LOC_Os03g19890, ETC complex I subunit conserved region family protein, expressed, Oryza sativa

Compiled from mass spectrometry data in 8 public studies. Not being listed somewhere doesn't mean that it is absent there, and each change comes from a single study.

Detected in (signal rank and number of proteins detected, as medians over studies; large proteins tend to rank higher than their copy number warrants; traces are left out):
  shoot (Oryza sativa with Rhizoctonia solani)	no. 750 of 4300 (1 study)
  shoot	no. 770 of 4300 (1 study)
  leaf (Oryza sativa with Magnaporthe oryzae)	no. 610 of 2300 (1 study)
  leaf	no. 800 of 2900 (5 studies, 240 to 2500)
  anther	no. 870 of 1700 (1 study)
  seedling	no. 1600 of 4200 (1 study)

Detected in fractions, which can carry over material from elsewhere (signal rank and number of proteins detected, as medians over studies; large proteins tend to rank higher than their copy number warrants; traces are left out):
  shoot, extracellular vesicles (Oryza sativa with Rhizoctonia solani)	no. 260 of 3300 (1 study)
  shoot, extracellular vesicles	no. 310 of 3900 (1 study)